## adhB – Alcohol dehydrogenase 2 in Zymomonas mobilis

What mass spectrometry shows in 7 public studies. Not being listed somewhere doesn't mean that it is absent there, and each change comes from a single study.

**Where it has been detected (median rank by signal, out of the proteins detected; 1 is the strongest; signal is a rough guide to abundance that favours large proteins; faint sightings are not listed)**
cultured cells  no. 16 of 1500 (7 studies, 10 to 27)

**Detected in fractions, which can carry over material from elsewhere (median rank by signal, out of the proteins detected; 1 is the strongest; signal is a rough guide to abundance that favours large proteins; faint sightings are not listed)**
cultured cells, culture medium  no. 14 of 1200 (1 study)

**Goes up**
25% hydrolysate vs minimal medium, in Zymomonas mobilis ZM4 cultures grown anaerobically: 1.9× (n=3)
50% hydrolysate vs minimal medium, in Zymomonas mobilis ZM4 cultures grown anaerobically: 1.7× (n=3)
100% hydrolysate vs minimal medium, in Zymomonas mobilis ZM4 cultures grown anaerobically: 2.2× (n=3)
0.3 M ethanol vs untreated minimal medium, in Zymomonas mobilis ZM4 cultures grown anaerobically: 1.5× (n=3); this study has 4 more such comparisons